Proteins in the gonad of adult mangrove rivulus (Kryptolebias marmoratus) not exposed to ethinylestradiol

The mangrove rivulus is a small killifish from tropical mangroves. It is usually a self-fertilizing hermaphrodite, and adults carry an ovotestis that makes both eggs and sperm. These gonads come from untreated control adults in a study of how exposure to the synthetic estrogen 17-alpha-ethinylestradiol during early development affects the adult gonad.

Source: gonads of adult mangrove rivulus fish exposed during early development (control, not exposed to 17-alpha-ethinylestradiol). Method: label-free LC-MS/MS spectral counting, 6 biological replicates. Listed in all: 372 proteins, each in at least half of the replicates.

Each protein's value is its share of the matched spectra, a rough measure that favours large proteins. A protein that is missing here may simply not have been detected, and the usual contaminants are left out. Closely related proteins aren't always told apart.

XP_017268843.1 (LOW QUALITY PROTEIN: vitellogenin-1-like): 240000 ppm; XP_017268898.1 (vitellogenin-2-like): 100000 ppm; XP_017262455.1 (vitellogenin-1-like): 50000 ppm; XP_017261229.1 (zona pellucida sperm-binding protein 3-like): 35000 ppm; XP_017268868.1 (vitellogenin-like): 33000 ppm; XP_017261191.1 (zona pellucida sperm-binding protein 4-like): 25000 ppm; XP_017278473.1 (zona pellucida sperm-binding protein 4-like): 21000 ppm; XP_017261770.1 (elongation factor 1-alpha-like): 17000 ppm; XP_017286391.1 (actin, cytoplasmic 2): 16000 ppm; XP_017266814.1 (keratin, type II cytoskeletal 8-like): 15000 ppm; XP_017297278.1 (Y-box-binding protein 2): 11000 ppm; XP_017293868.1 (filamin-A-like isoform X1): 11000 ppm; XP_017281256.1 (peptidyl-prolyl cis-trans isomerase-like): 11000 ppm; XP_017279795.1 (collagen alpha-2(I) chain): 8900 ppm; XP_017278001.1 (serotransferrin-like): 8400 ppm; XP_017289343.1 (protein transport protein sec31-like): 8200 ppm; XP_017267795.1 (collagen alpha-1(I) chain-like isoform X1): 7900 ppm.
XP_017289470.1 (tubulin beta-4B chain): 7600 ppm; XP_017286149.1 (apolipoprotein A-IV): 6600 ppm; XP_017294439.1 (heat shock cognate 70 kDa protein): 6400 ppm; XP_017266833.1 (keratin, type I cytoskeletal 18-like): 6200 ppm; XP_017263313.1 (78 kDa glucose-regulated protein): 5800 ppm; XP_017292352.1 (protein disulfide-isomerase): 5500 ppm; XP_017261637.1 (endoplasmin): 5500 ppm; XP_017272319.1 (peroxiredoxin-2): 5400 ppm; XP_017273294.1: 5300 ppm; XP_017292349.1 (collagen alpha-1(I) chain-like): 5300 ppm; XP_017288392.1 (protein disulfide-isomerase A3): 5100 ppm; XP_017278140.1 (ribosyldihydronicotinamide dehydrogenase [quinone]-like): 5000 ppm; XP_017286146.1 (transgelin isoform X1): 5000 ppm; XP_017267948.1 (fatty acid-binding protein, liver): 5000 ppm; XP_017288024.1: 4900 ppm; XP_017284811.1 (hemoglobin subunit beta-like): 4700 ppm; XP_017268342.1: 4700 ppm.
XP_017288298.1 (ATP synthase subunit beta, mitochondrial): 4500 ppm; XP_017273440.1 (superoxide dismutase): 4500 ppm; XP_017282914.1 (uncharacterized protein LOC108242545): 4500 ppm; XP_017269932.1 (ELAV-like protein 2 isoform X1): 4500 ppm; XP_017279578.1: 4400 ppm; XP_017283681.1 (LOW QUALITY PROTEIN: neuroblast differentiation-associated protein AHNAK-like): 4300 ppm; XP_017278410.1 (keratin, type I cytoskeletal 18-like): 4300 ppm; XP_017275021.1 (fatty acid-binding protein, heart-like): 4000 ppm; XP_017281090.1 (LOW QUALITY PROTEIN: complement C3-like): 4000 ppm; XP_017277768.1: 3800 ppm; XP_017291829.1 (elongation factor 1-alpha): 3700 ppm; XP_017286447.1 (myosin light polypeptide 6-like): 3700 ppm; XP_017290692.1 (protein LSM14 homolog B-like): 3600 ppm; XP_017267296.1 (uncharacterized protein LOC108233386 isoform X1): 3600 ppm; XP_017263676.1 (ubiquitin carboxyl-terminal hydrolase isozyme L1-like): 3600 ppm; XP_017260625.1 (desmin-like): 3300 ppm, seen in 5 of 6; XP_017265470.1 (glyceraldehyde-3-phosphate dehydrogenase, testis-specific): 3200 ppm.
XP_017294923.1 (uncharacterized protein LOC108249815): 3200 ppm; XP_017262984.1: 3000 ppm; XP_017277272.1 (zona pellucida sperm-binding protein 3-like): 2900 ppm; XP_017281181.1 (sialic acid synthase-like): 2900 ppm; XP_017286307.1: 2800 ppm; XP_017264963.1 (protein LSM14 homolog B isoform X1): 2800 ppm; XP_017292532.1 (nucleoside diphosphate kinase B-like): 2700 ppm; XP_017272427.1: 2600 ppm; XP_017291399.1 (tubulin alpha-1B chain): 2600 ppm; XP_017276631.1: 2600 ppm; XP_017296160.1 (histone H2B 1/2): 2600 ppm; XP_017273662.1 (fructose-bisphosphate aldolase C): 2500 ppm; XP_017262900.1 (peroxiredoxin-6-like): 2500 ppm; XP_017264866.1 (embryonic polyadenylate-binding protein-like isoform X2): 2400 ppm; XP_017263319.1 (creatine kinase B-type): 2300 ppm; XP_017266433.1 (calreticulin-like): 2300 ppm; XP_017296527.1 (glycine-rich cell wall structural protein 1.8-like): 2200 ppm.
XP_017290006.1 (thymosin beta-12): 2200 ppm; XP_017281864.1 (L-lactate dehydrogenase B chain): 2200 ppm; XP_017260385.1 (coagulation factor XIII A chain-like): 2200 ppm; XP_017276665.1 (10 kDa heat shock protein, mitochondrial isoform X2): 2200 ppm; XP_017270685.1 (transketolase-like): 2200 ppm; XP_017284608.1 (kininogen-1-like): 2200 ppm; XP_017262755.1 (elongation factor 2-like): 2100 ppm; XP_017284813.1 (hemoglobin subunit beta-B-like): 2100 ppm; XP_017287034.1 (fish-egg lectin-like): 2000 ppm; XP_017272165.1 (actin, cytoplasmic 1): 2000 ppm; XP_017283728.1: 2000 ppm; XP_017270930.1 (glyceraldehyde-3-phosphate dehydrogenase): 1900 ppm; XP_017277952.1 (zona pellucida sperm-binding protein 4-like): 1800 ppm; XP_017286744.1: 1800 ppm; XP_017264785.1: 1700 ppm; XP_017267311.1 (uncharacterized protein LOC108233398): 1700 ppm; XP_017272011.1 (fascin): 1700 ppm.
XP_017278908.1 (zygote arrest protein 1): 1700 ppm; XP_017268987.1 (profilin-2-like isoform X1): 1600 ppm; XP_017290663.1: 1600 ppm; XP_017270954.1 (triosephosphate isomerase): 1600 ppm; XP_017264137.1 (60S acidic ribosomal protein P2-like): 1600 ppm; XP_017269273.1 (transitional endoplasmic reticulum ATPase): 1600 ppm; XP_017265299.1 (malate dehydrogenase, mitochondrial): 1500 ppm; XP_017283688.1 (uncharacterized protein LOC108243025): 1500 ppm; XP_017264099.1 (protein deglycase DJ-1): 1500 ppm; XP_017259257.1 (collagen alpha-3(VI) chain, partial): 1400 ppm, seen in 5 of 6; XP_017284905.1 (2',3'-cyclic-nucleotide 3'-phosphodiesterase): 1400 ppm; XP_017284816.1 (hemoglobin subunit alpha-A): 1400 ppm; XP_017260970.1 (ferritin, heavy subunit): 1400 ppm; XP_017272583.1 (annexin A1): 1400 ppm; XP_017262273.1 (myosin regulatory light chain 2, smooth muscle minor isoform-like): 1300 ppm; XP_017277913.1 (zona pellucida sperm-binding protein 3-like): 1200 ppm; XP_017279721.1 (hyaluronan-binding protein 2): 1200 ppm.
XP_017263687.1 (retinoid-binding protein 7-like isoform X1): 1200 ppm; XP_017273767.1: 1200 ppm; XP_017289177.1 (ubiquitin-40S ribosomal protein S27a): 1200 ppm; XP_017275646.1 (peroxiredoxin-1): 1200 ppm; XP_017264685.1 (calmodulin): 1200 ppm; XP_017284625.1 (complement factor H): 1100 ppm; XP_017274094.1 (angiotensin-converting enzyme): 1100 ppm; XP_017272927.1 (cathepsin Z-like): 1100 ppm; XP_017267448.1 (heat shock protein HSP 90-beta): 1100 ppm; XP_017289182.1: 1100 ppm; XP_017277340.1 (early nodulin-75-like): 1100 ppm; XP_017274066.1 (ferritin, lower subunit-like): 1100 ppm; XP_017281046.1 (tumor protein D52 isoform X5): 1000 ppm; XP_017284817.1 (hemoglobin subunit alpha-like): 1000 ppm; XP_017292492.1 (peptidyl-prolyl cis-trans isomerase B): 990 ppm, seen in 5 of 6; XP_017294503.1 (eukaryotic translation initiation factor 5A-2): 990 ppm; XP_017291144.1 (calponin-1): 980 ppm, seen in 5 of 6.
XP_017272802.1 (serpin A3-5-like): 980 ppm; XP_017278413.1 (WD repeat-containing protein 1): 960 ppm; XP_017269673.1 (cytoplasmic polyadenylation element-binding protein 1 isoform X2): 950 ppm; XP_017259263.1 (prothrombin): 940 ppm; XP_017281856.1 (rab GDP dissociation inhibitor beta-like): 920 ppm; XP_017295919.1 (60S ribosomal protein L12 isoform X1): 920 ppm; XP_017272986.1 (alcohol dehydrogenase class-3): 910 ppm; XP_017276315.1 (zona pellucida sperm-binding protein 3-like): 890 ppm; XP_017270811.1 (apolipoprotein Eb-like): 880 ppm; XP_017287074.1: 870 ppm; XP_017297356.1 (aspartate aminotransferase, mitochondrial): 850 ppm; XP_017287350.1 (polymerase I and transcript release factor-like): 850 ppm; XP_017293295.1 (ADP/ATP translocase 2-like): 850 ppm; XP_017263871.1 (cofilin-1): 830 ppm; XP_017264575.1 (alpha-1-antitrypsin homolog): 830 ppm; XP_017284717.1 (14-3-3 protein beta/alpha-A): 820 ppm; XP_017274422.1 (uromodulin-like isoform X1): 810 ppm.
XP_017297668.1: 810 ppm; XP_017273879.1 (cartilage intermediate layer protein 1-like): 800 ppm; XP_017284626.1 (leukocyte elastase inhibitor-like): 800 ppm, seen in 4 of 6; XP_017283907.1 (protein disulfide-isomerase A4): 790 ppm; XP_017288315.1 (hemopexin-like): 790 ppm; XP_017287686.1 (60S ribosomal protein L23): 780 ppm; XP_017286823.1 (40S ribosomal protein S28): 780 ppm; XP_017290483.1 (malate dehydrogenase, cytoplasmic): 780 ppm; XP_017268833.1 (U6 snRNA-associated Sm-like protein LSm4): 780 ppm; XP_017267961.1 (stress-induced-phosphoprotein 1): 780 ppm; XP_017271993.1 (40S ribosomal protein SA isoform X1): 760 ppm; XP_017277251.1 (40S ribosomal protein S2): 760 ppm; XP_017263027.1 (60S ribosomal protein L28): 740 ppm, seen in 5 of 6; XP_017271755.1 (probable ATP-dependent RNA helicase DDX6): 720 ppm; XP_017275280.1 (high mobility group nucleosome-binding domain-containing protein 5): 720 ppm; XP_017265654.1 (ubiquitin carboxyl-terminal hydrolase isozyme L3): 710 ppm; XP_017262280.1 (cystatin-B-like): 710 ppm.
XP_017269755.1 (RNA-binding protein with multiple splicing 2 isoform X1): 690 ppm, seen in 5 of 6; XP_017276445.1 (60S ribosomal protein L14): 680 ppm; XP_017279112.1 (pyruvate kinase PKM-like isoform X1): 660 ppm; XP_017265128.1 (complement receptor type 1-like): 650 ppm; XP_017290085.1 (proteasome subunit alpha type-5): 640 ppm; XP_017293633.1 (stathmin-like): 630 ppm; XP_017267650.1 (40S ribosomal protein S3a): 630 ppm; XP_017270475.1 (40S ribosomal protein S20): 620 ppm; XP_017283658.1 (rho GDP-dissociation inhibitor 1): 610 ppm; XP_017261842.1: 610 ppm; XP_017279876.1 (lupus La protein): 610 ppm; XP_017263075.1 (cofilin-2): 590 ppm; XP_017277343.1 (atrophin-1-like): 590 ppm, seen in 4 of 6; XP_017280997.1 (gelsolin-like isoform X2): 590 ppm; XP_017292491.1 (fibrinogen beta chain): 590 ppm, seen in 5 of 6; XP_017288572.1 (actin, cytoplasmic-like): 580 ppm; XP_017269029.1 (nucleolin): 580 ppm, seen in 5 of 6.
XP_017277013.1 (U6 snRNA-associated Sm-like protein LSm6): 580 ppm; XP_017275497.1 (40S ribosomal protein S25): 580 ppm; XP_017290424.1: 580 ppm, seen in 5 of 6; XP_017282783.1 (40S ribosomal protein S12): 570 ppm; XP_017294122.1 (LOW QUALITY PROTEIN: collagen alpha-3(VI) chain-like, partial): 560 ppm, seen in 5 of 6; XP_017288577.1 (histone H1-like): 560 ppm; XP_017263981.1 (eukaryotic translation initiation factor 4E transporter isoform X1): 550 ppm, seen in 5 of 6; XP_017278249.1 (60S acidic ribosomal protein P0): 550 ppm; XP_017287251.1 (MARCKS-related protein): 540 ppm; XP_017282348.1 (sorcin-like): 540 ppm; XP_017267148.1 (myotrophin): 530 ppm; XP_017259705.1 (complement C3-like, partial): 520 ppm; XP_017296418.1 (elongation factor 1-beta isoform X1): 520 ppm; XP_017270633.1: 510 ppm, seen in 5 of 6; XP_017273680.1 (60S ribosomal protein L23a): 510 ppm; XP_017266276.1 (FK506-binding protein 1-like): 500 ppm, seen in 5 of 6; XP_017295529.1: 500 ppm.
XP_017291039.1 (plastin-3-like): 500 ppm; XP_017276366.1 (collagen alpha-1(VI) chain): 500 ppm, seen in 5 of 6; XP_017265085.1: 500 ppm; XP_017271476.1 (F-actin-capping protein subunit beta isoform X1): 470 ppm; XP_017273366.1 (glutathione S-transferase Mu 3-like): 460 ppm; XP_017281091.1 (complement C3-like): 460 ppm; XP_017275653.1 (alpha-2-HS-glycoprotein-like): 460 ppm; XP_017294557.1 (adenylyl cyclase-associated protein 1): 450 ppm; XP_017297606.1 (stress-70 protein, mitochondrial): 450 ppm; XP_017279535.1 (thymosin beta-15B): 450 ppm; XP_017275096.1 (cytosolic non-specific dipeptidase): 450 ppm, seen in 4 of 6; XP_017272177.1 (cathepsin D): 440 ppm; XP_017277507.1 (uncharacterized protein LOC108239356): 440 ppm, seen in 4 of 6; XP_017287816.1 (pollen-specific leucine-rich repeat extensin-like protein 2): 440 ppm, seen in 5 of 6; XP_017284429.1 (uncharacterized protein LOC108243482): 430 ppm; XP_017259274.1 (selenium-binding protein 1): 430 ppm, seen in 5 of 6; XP_017291814.1 (60S ribosomal protein L11): 430 ppm.
XP_017294377.1 (aldehyde dehydrogenase, mitochondrial): 420 ppm; XP_017262099.1 (fibrinogen gamma chain): 420 ppm, seen in 5 of 6; XP_017297321.1: 420 ppm; XP_017260710.1 (pregnancy zone protein-like, partial): 400 ppm; XP_017260331.1 (ferritin, middle subunit): 390 ppm; XP_017275305.1 (voltage-dependent anion-selective channel protein 1): 390 ppm, seen in 5 of 6; XP_017281675.1 (alcohol dehydrogenase 1-like): 390 ppm, seen in 5 of 6; XP_017281493.1: 390 ppm; XP_017278405.1 (myosin regulatory light polypeptide 9): 380 ppm; XP_017260893.1 (alpha-2-macroglobulin, partial): 380 ppm; XP_017267965.1 (nucleophosmin-like): 380 ppm, seen in 4 of 6; XP_017282941.1 (60S ribosomal protein L17): 380 ppm; XP_017295756.1 (apolipoprotein A-IV-like): 370 ppm, seen in 5 of 6; XP_017296924.1 (40S ribosomal protein S18): 360 ppm, seen in 5 of 6; XP_017296798.1 (alanine--tRNA ligase, cytoplasmic): 360 ppm; XP_017292292.1 (proteasome subunit alpha type-1): 360 ppm; XP_017270029.1 (very low-density lipoprotein receptor-like): 350 ppm, seen in 5 of 6.
XP_017273020.1 (eukaryotic translation initiation factor 4E-1A): 350 ppm, seen in 5 of 6; XP_017261835.1: 340 ppm, seen in 5 of 6; XP_017288669.1 (thioredoxin): 340 ppm, seen in 3 of 6; XP_017274118.1 (saccharopine dehydrogenase-like oxidoreductase): 340 ppm; XP_017271306.1 (cathepsin Z): 320 ppm; XP_017267149.1 (epididymal secretory protein E1): 310 ppm, seen in 4 of 6; XP_017259704.1 (complement C3-like): 310 ppm, seen in 5 of 6; XP_017272163.1: 300 ppm, seen in 5 of 6; XP_017265734.1 (60S ribosomal protein L24): 300 ppm, seen in 5 of 6; XP_017259659.1 (protein SET-like): 290 ppm, seen in 5 of 6; XP_017262585.1 (U6 snRNA-associated Sm-like protein LSm7): 290 ppm; XP_017281911.1 (probable serine carboxypeptidase CPVL): 290 ppm, seen in 5 of 6; XP_017274562.1 (coactosin-like protein): 290 ppm, seen in 5 of 6; XP_017264195.1: 290 ppm, seen in 5 of 6; XP_017275710.1: 280 ppm, seen in 4 of 6; XP_017281580.1 (ubiquitin-conjugating enzyme E2 variant 2): 280 ppm, seen in 5 of 6; XP_017288264.1 (voltage-dependent anion-selective channel protein 2): 280 ppm, seen in 4 of 6.
XP_017269215.1 (uncharacterized protein LOC108234508): 280 ppm; XP_017275439.1 (phosphoglycerate kinase 1): 280 ppm, seen in 4 of 6; XP_017268515.1 (glutathione S-transferase 3-like): 270 ppm; XP_017260283.1 (60S ribosomal protein L35a): 270 ppm; XP_017264825.1 (14-3-3 protein beta/alpha-1): 260 ppm; XP_017279684.1 (ATP synthase subunit O, mitochondrial): 260 ppm; XP_017283780.1 (elongation factor 1-gamma): 260 ppm, seen in 4 of 6; XP_017283842.1 (heat shock cognate 71 kDa protein-like): 260 ppm; XP_017276311.1 (zona pellucida sperm-binding protein 3-like): 260 ppm, seen in 5 of 6; XP_017269803.1 (60S ribosomal protein L34): 260 ppm, seen in 4 of 6; XP_017284364.1 (uncharacterized protein LOC108243447): 260 ppm, seen in 4 of 6; XP_017279410.1 (translationally-controlled tumor protein): 260 ppm; XP_017286976.1 (copine-1): 230 ppm; XP_017281550.1 (40S ribosomal protein S5): 230 ppm; XP_017285179.1 (uncharacterized protein LOC108243931): 230 ppm, seen in 5 of 6; XP_017291746.1 (S-formylglutathione hydrolase isoform X2): 230 ppm, seen in 5 of 6; XP_017266947.1 (lumican isoform X1): 230 ppm, seen in 5 of 6.
XP_017261036.1 (calumenin-B): 230 ppm, seen in 4 of 6; XP_017287141.1 (galactocerebrosidase isoform X1): 230 ppm, seen in 4 of 6; XP_017271008.1 (uncharacterized protein LOC108235487): 230 ppm, seen in 4 of 6; XP_017273645.1 (peroxiredoxin-4-like): 220 ppm, seen in 5 of 6; XP_017260784.1 (profilin-1-like): 220 ppm, seen in 3 of 6; XP_017270712.1 (leukocyte elastase inhibitor-like isoform X2): 220 ppm, seen in 4 of 6; XP_017280704.1 (14-3-3 protein beta/alpha-B-like): 210 ppm; XP_017279334.1 (tubulin alpha chain): 200 ppm, seen in 4 of 6; XP_017281304.1: 200 ppm, seen in 5 of 6; XP_017267255.1 (trifunctional enzyme subunit beta, mitochondrial): 200 ppm, seen in 4 of 6; XP_017283750.1 (macrophage migration inhibitory factor): 200 ppm, seen in 4 of 6; XP_017272356.1 (40S ribosomal protein S15a): 200 ppm; XP_017285501.1 (catalase): 190 ppm, seen in 5 of 6; XP_017270675.1: 190 ppm, seen in 5 of 6; XP_017273741.1 (cytochrome b-c1 complex subunit 2, mitochondrial isoform X1): 190 ppm; XP_017289077.1 (brain acid soluble protein 1 isoform X2): 190 ppm, seen in 3 of 6; XP_017268419.1 (fatty acid-binding protein, brain-like): 190 ppm, seen in 5 of 6.
XP_017267504.1: 190 ppm, seen in 4 of 6; XP_017283590.1 (hematological and neurological expressed 1-like protein): 190 ppm, seen in 4 of 6; XP_017284758.1 (adenosylhomocysteinase): 190 ppm, seen in 4 of 6; XP_017293878.1 (tubulin alpha-1C chain-like): 190 ppm, seen in 5 of 6; XP_017277914.1 (uncharacterized protein LOC108239620): 180 ppm, seen in 3 of 6; XP_017295843.1 (proteasome subunit beta type-6): 170 ppm; XP_017261495.1 (isocitrate dehydrogenase): 170 ppm, seen in 5 of 6; XP_017270065.1 (ran-specific GTPase-activating protein): 170 ppm, seen in 5 of 6; XP_017263162.1 (annexin A10): 170 ppm, seen in 5 of 6; XP_017289886.1 (zona pellucida sperm-binding protein 3-like): 170 ppm; XP_017291368.1 (transgelin-like): 170 ppm, seen in 5 of 6; XP_017278474.1 (zona pellucida sperm-binding protein 4-like): 170 ppm, seen in 4 of 6; XP_017273466.1: 160 ppm, seen in 4 of 6; XP_017259987.1 (60S ribosomal protein L13): 160 ppm; XP_017273575.1 (high mobility group protein B1): 160 ppm, seen in 5 of 6; XP_017270085.1 (phospholipase A2-like): 160 ppm, seen in 4 of 6; XP_017288995.1 (40S ribosomal protein S11): 160 ppm, seen in 5 of 6.
XP_017262333.1 (3-hydroxyacyl-CoA dehydrogenase type-2 isoform X1): 160 ppm, seen in 5 of 6; XP_017281680.1 (alcohol dehydrogenase 1-like): 160 ppm, seen in 4 of 6; XP_017278437.1 (ubiquitin-conjugating enzyme E2 N): 160 ppm, seen in 5 of 6; XP_017291896.1 (acetyl-CoA acetyltransferase, mitochondrial): 160 ppm, seen in 5 of 6; XP_017263568.1 (alpha-enolase-like): 160 ppm, seen in 4 of 6; XP_017296268.1 (carbonyl reductase): 160 ppm, seen in 4 of 6; XP_017272852.1 (drebrin-like protein isoform X2): 160 ppm, seen in 4 of 6; XP_017270762.1 (40S ribosomal protein S19): 160 ppm, seen in 4 of 6; XP_017279691.1 (receptor of activated protein C kinase 1): 160 ppm, seen in 4 of 6; XP_017277611.1 (phospholipid hydroperoxide glutathione peroxidase, mitochondrial-like): 160 ppm, seen in 4 of 6; XP_017276324.1 (60S ribosomal protein L30): 160 ppm, seen in 4 of 6; XP_017284711.1 (U6 snRNA-associated Sm-like protein LSm3): 160 ppm, seen in 4 of 6; XP_017280337.1 (protein NDRG1-like isoform X1): 160 ppm, seen in 4 of 6; XP_017276869.1 (dipeptidyl peptidase 3): 150 ppm, seen in 3 of 6; XP_017290800.1 (piwi-like protein 1): 150 ppm, seen in 3 of 6; XP_017267252.1 (superoxide dismutase): 150 ppm, seen in 3 of 6; XP_017282924.1: 150 ppm, seen in 3 of 6.
XP_017294755.1: 140 ppm, seen in 5 of 6; XP_017280481.1 (protein S100-A1-like): 140 ppm, seen in 4 of 6; XP_017288321.1 (40S ribosomal protein S13): 130 ppm, seen in 5 of 6; XP_017261436.1 (caldesmon): 130 ppm, seen in 3 of 6; XP_017272029.1: 130 ppm, seen in 5 of 6; XP_017293322.1 (glutamate dehydrogenase, mitochondrial): 130 ppm, seen in 4 of 6; XP_017293074.1 (antithrombin-III): 130 ppm, seen in 4 of 6; XP_017262364.1 (perilipin-3-like): 130 ppm, seen in 4 of 6; XP_017289543.1 (synaptic vesicle membrane protein VAT-1 homolog): 130 ppm, seen in 4 of 6; XP_017280501.1 (protein S100-A16-like): 130 ppm, seen in 4 of 6; XP_017265301.1 (proteasome subunit alpha type-2): 130 ppm, seen in 4 of 6; XP_017260725.1 (40S ribosomal protein S4, X isoform, partial): 130 ppm, seen in 4 of 6; XP_017275008.1 (60S ribosomal protein L27): 120 ppm, seen in 3 of 6; XP_017263318.1 (60S ribosomal protein L7a, partial): 120 ppm, seen in 3 of 6; XP_017286556.1 (40S ribosomal protein S3): 120 ppm, seen in 3 of 6; XP_017274044.1 (histone H1.0-B): 120 ppm, seen in 3 of 6; XP_017272390.1 (legumain): 120 ppm, seen in 3 of 6.
XP_017276424.1 (digestive cysteine proteinase 1-like isoform X1): 120 ppm, seen in 3 of 6; XP_017295342.1 (40S ribosomal protein S17): 100 ppm, seen in 3 of 6; XP_017284955.1 (synaptic vesicle membrane protein VAT-1 homolog): 100 ppm, seen in 4 of 6; XP_017281084.1 (ATP synthase subunit d, mitochondrial): 100 ppm, seen in 4 of 6; XP_017278251.1 (protein-glutamine gamma-glutamyltransferase 2): 100 ppm, seen in 4 of 6; XP_017270879.1: 98 ppm, seen in 4 of 6; XP_017266985.1 (40S ribosomal protein S16): 98 ppm, seen in 3 of 6; XP_017296464.1 (60S ribosomal protein L22 isoform X2): 98 ppm, seen in 3 of 6; XP_017266572.1 (60S ribosomal protein L13a): 98 ppm, seen in 3 of 6; XP_017294346.1 (glia-derived nexin-like): 96 ppm, seen in 3 of 6; XP_017267781.1 (3-ketoacyl-CoA thiolase, mitochondrial): 96 ppm, seen in 4 of 6; XP_017290888.1 (glutathione S-transferase theta-2B): 96 ppm, seen in 4 of 6; XP_017280830.1 (6-phosphogluconolactonase isoform X1): 96 ppm, seen in 4 of 6; XP_017272644.1 (U6 snRNA-associated Sm-like protein LSm1): 96 ppm, seen in 4 of 6; XP_017290901.1 (collagen alpha-2(V) chain): 96 ppm, seen in 3 of 6; XP_017283055.1: 95 ppm, seen in 3 of 6; XP_017283941.1 (lipocalin-like isoform X1): 95 ppm, seen in 4 of 6.
XP_017295000.1 (zona pellucida sperm-binding protein 3-like): 92 ppm, seen in 3 of 6; XP_017281354.1 (lactoylglutathione lyase): 92 ppm, seen in 3 of 6; XP_017266735.1: 92 ppm, seen in 3 of 6; XP_017264885.1 (60S ribosomal protein L32): 92 ppm, seen in 4 of 6; XP_017293190.1 (thioredoxin reductase 1, cytoplasmic-like isoform X1): 92 ppm, seen in 4 of 6; XP_017275996.1 (kininogen-1): 92 ppm, seen in 3 of 6; XP_017260251.1 (tRNA-splicing ligase RtcB homolog): 92 ppm, seen in 3 of 6; XP_017273012.1 (heterogeneous nuclear ribonucleoprotein A0-like): 91 ppm, seen in 3 of 6; XP_017290771.1 (glyoxalase domain-containing protein 4): 91 ppm, seen in 3 of 6; XP_017264139.1 (cysteine and glycine-rich protein 1-like): 71 ppm, seen in 3 of 6; XP_017286708.1 (collagen alpha-1(V) chain-like isoform X1): 71 ppm, seen in 3 of 6; XP_017281062.1 (sialic acid synthase-like): 68 ppm, seen in 3 of 6; XP_017266982.1 (cytoskeleton-associated protein 4): 67 ppm, seen in 3 of 6; NP_510972.1 (cytochrome c oxidase subunit II (mitochondrion)): 66 ppm, seen in 3 of 6; XP_017295850.1 (cathepsin E-like): 66 ppm, seen in 3 of 6; XP_017263605.1 (protein ABHD14B): 66 ppm, seen in 3 of 6; XP_017269692.1: 66 ppm, seen in 3 of 6.
XP_017270462.1: 66 ppm, seen in 3 of 6; XP_017269565.1 (proline-rich protein HaeIII subfamily 1-like): 65 ppm, seen in 3 of 6; XP_017267981.1 (heat shock protein beta-1): 65 ppm, seen in 3 of 6; XP_017293748.1 (40S ribosomal protein S7, partial): 62 ppm, seen in 3 of 6; XP_017269663.1 (transaldolase): 62 ppm, seen in 3 of 6; XP_017275848.1 (profilin-2-like isoform X1): 62 ppm, seen in 3 of 6; XP_017264349.1 (parathymosin-like): 62 ppm, seen in 3 of 6; XP_017283603.1 (elongation factor Tu, mitochondrial): 62 ppm, seen in 3 of 6; XP_017278308.1 (calpastatin isoform X2): 61 ppm, seen in 3 of 6; XP_017261111.1 (cytochrome c oxidase subunit 5A, mitochondrial-like): 61 ppm, seen in 3 of 6; XP_017273260.1 (6-phosphogluconate dehydrogenase, decarboxylating): 60 ppm, seen in 3 of 6; XP_017277875.1 (proteasome subunit alpha type-7): 60 ppm, seen in 3 of 6; XP_017274249.1 (cathepsin B-like): 60 ppm, seen in 3 of 6; XP_017294334.1 (retinoid-inducible serine carboxypeptidase): 60 ppm, seen in 3 of 6; XP_017296217.1 (small nuclear ribonucleoprotein-associated protein B'): 60 ppm, seen in 3 of 6.

Vitellogenins lead the list, followed by zona pellucida proteins. Vitellogenins are yolk precursors made in the liver and taken up by growing oocytes, and zona pellucida proteins form the egg coat, so much of the protein comes from developing eggs in the ovotestis. Type I collagen chains and hemoglobin point to connective tissue and blood within the gonad.